Sus scrofa Amino acid transporter (SLC1A5)

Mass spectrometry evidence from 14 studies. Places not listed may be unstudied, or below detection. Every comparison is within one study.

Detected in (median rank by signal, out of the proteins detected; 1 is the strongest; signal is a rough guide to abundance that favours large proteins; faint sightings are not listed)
pancreatic ductal organoids [#1000 of 8300 (1 study)]
pancreas [#1300 of 6500 (2 studies, 1100 to 1400)]
stomach fundus [#810 of 2400 (1 study)]
distal colon [#990 of 3200 (1 study)]
lung [#1600 of 6100 (1 study)]
proximal colon [#1300 of 3500 (1 study)]
oocytes [#910 of 1700 (1 study)]
anterior pituitary cells [#1900 of 6400 (1 study)]
stomach pylorus [#1400 of 3000 (1 study)]
cecum [#1600 of 3500 (1 study)]
kidney [#1700 of 3300 (1 study)]
IPEC-J2 cells (Sus scrofa with Salmonella enterica) [#1400 of 2100 (1 study)]
lung [#2700 of 4600 (1 study)]
liver [#3000 of 5600 (1 study)]
duodenum [#2400 of 3500 (1 study)]
endometrium [#3200 of 5100 (1 study)]
pituitary gland [#4400 of 6400 (1 study)]

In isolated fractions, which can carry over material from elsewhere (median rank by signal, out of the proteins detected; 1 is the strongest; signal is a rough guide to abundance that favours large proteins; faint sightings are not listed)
gastric parietal cells, stimulation-associated vesicles [#430 of 2400 (1 study)]
gastric parietal cells, tubulovesicles [#530 of 2400 (1 study)]